Myot (Myotilin), Mus musculus

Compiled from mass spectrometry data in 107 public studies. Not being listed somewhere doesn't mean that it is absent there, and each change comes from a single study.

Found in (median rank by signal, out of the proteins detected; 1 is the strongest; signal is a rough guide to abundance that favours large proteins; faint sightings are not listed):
- muscle-tendon junction — #43 of 3400 (1 study)
- skeletal muscle fibers — #30 of 1500 (3 studies, 27 to 77)
- soleus muscle — #50 of 2700 (9 studies, middle half 42 to 71)
- extensor digitorum longus muscle — #88 of 3400 (2 studies, 84 to 92)
- muscle — #97 of 3500 (3 studies, 77 to 220)
- diaphragm — #140 of 6100 (1 study)
- flexor digitorum brevis muscle — #79 of 1700 (1 study)
- tendon — #120 of 3600 (1 study)
- gastrocnemius muscle — #100 of 2300 (8 studies, middle half 82 to 140)
- skeletal muscle — #130 of 3200 (16 studies, middle half 100 to 190)
- quadriceps muscle — #150 of 3100 (3 studies, 88 to 150)
- triceps brachii muscle — #120 of 2000 (1 study)
- tibialis anterior muscle — #130 of 1900 (4 studies, 73 to 180)
- rectus femoris muscle — #580 of 2700 (1 study)
- cardiomyocytes — #960 of 5800 (2 studies, 510 to 1400)
- heart — #840 of 3700 (27 studies, middle half 570 to 1200)
- left ventricle — #1100 of 4700 (6 studies, 570 to 2200)
- heart left ventricle — #760 of 2200 (7 studies, 460 to 3500)
- forepaw — #1200 of 3500 (1 study)
- aortic root — #1100 of 2400 (1 study)
- back skin — #1300 of 3600 (1 study)
- urine — #1200 of 2000 (1 study)
- right ventricle — #2000 of 4900 (3 studies, 1200 to 2100)
- ear dermis — #1300 of 2000 (1 study)
- bone marrow — #2400 of 6200 (3 studies, 1500 to 2800)
- heart infarct border zone — #1600 of 2900 (1 study)
- thoracic aorta — #2800 of 7900 (1 study)
- forearm bone — #2900 of 6400 (1 study)
- muscle stem cells — #3100 of 6900 (1 study)
- pelvis — #3100 of 6100 (1 study)
- brown adipose tissue — #3100 of 6000 (3 studies, 1000 to 3600)
- sciatic nerve — #3600 of 7200 (3 studies, 1100 to 4500)
- neuroblastoma tumor — #3900 of 8200 (2 studies, 2700 to 5100)
- liver — #3600 of 6000 (3 studies, 2400 to 3700)

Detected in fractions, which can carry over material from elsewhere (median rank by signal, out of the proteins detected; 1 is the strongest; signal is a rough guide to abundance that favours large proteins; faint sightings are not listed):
- skeletal muscle, insoluble fraction — #44 of 1800 (1 study)
- skeletal muscle, myofibrillar fraction — #67 of 1100 (1 study)
- triceps brachii muscle, myofibrillar fraction — #59 of 460 (1 study)
- skeletal muscle, soluble fraction — #160 of 3100 (1 study)
- heart, decellularized extracellular matrix — #490 of 2600 (1 study)
- heart, membranes — #980 of 4900 (1 study)
- heart left ventricle, soluble fraction — #1400 of 5500 (1 study)
- lung, nuclear extract — #1700 of 7400 (1 study)

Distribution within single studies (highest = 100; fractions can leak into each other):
- right ventricle 100, left ventricle 72, right atrium 6, left atrium 5
- skeletal muscle 100, heart 16, bone marrow 2
- sciatic nerve 100, paw skin 51

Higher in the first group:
- Bud23 knockout (Mck-Cre) vs Cre-negative littermate control, in hearts of 26-day-old Bud23 fl/fl mice: quantified only in Bud23 knockout (n=3)
- aged (24 months) vs young (2 months), in decellularized extracellular matrix of heart tissue from mice: 1.9-fold (n=3)
- Rbm20-R636Q homozygous (DCM) vs wild type, both given PBS, in hearts of mice: 1.3-fold (n=4)
- Alpk3 W1538X mutant (control AAV9) vs wild type, in hearts of adult C57BL/6J mice: 1.9-fold (n=5)
- desmin knock-out vs wild type, in left ventricular cardiac tissue of six-month-old mice: 1.5-fold (n=5)
- Rbm20 P635L knock-in vs wild type, in NP-40 soluble fraction of left ventricles of 14-17 week old mice: 1.9-fold (n=6)
- Rbm20 R636Q knock-in vs wild type, in NP-40 soluble fraction of left ventricles of 14-17 week old mice: 2-fold (n=6)
- Rbm20 knockout vs wild type, in NP-40 soluble fraction of left ventricles of 14-17 week old mice: 2.2-fold (n=4)
- old (20 months) vs young (3 months), in left ventricle of male C57BL/6J mice: 2.8-fold (n=5)
- old (20 months) vs young (3 months), in right ventricle of male C57BL/6J mice: 2.7-fold (n=5)
- old (20 months) vs young (3 months), in ventricular septum of male C57BL/6J mice: 2.5-fold (n=5)

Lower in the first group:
- heterozygous Chchd10 mutant knock-in vs wild type, in heart tissue of mice: 3-fold (n=4)

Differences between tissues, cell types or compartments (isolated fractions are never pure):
- heart vs skeletal muscle, in Mus musculus: 4-fold lower (n=4)
- left atrium vs left ventricle, in heart tissue of mice: 10-fold lower (n=3)
- right atrium vs right ventricle, in heart tissue of mice: 17-fold lower (n=3)
- type IIb vs type I fibers, in myosin-heavy-chain-immunolabeled, laser-microdissected skeletal muscle fibers from soleus and tibialis anterior of wild-type mice: 2.8-fold lower (n=15)
- type IIx vs type I fibers, in myosin-heavy-chain-immunolabeled, laser-microdissected skeletal muscle fibers from soleus and tibialis anterior of wild-type mice: 2.1-fold lower (n=13)
- tendon vs muscle-tendon junction, in soleus muscle of mice, dissected into parts: 3.3-fold lower (n=4)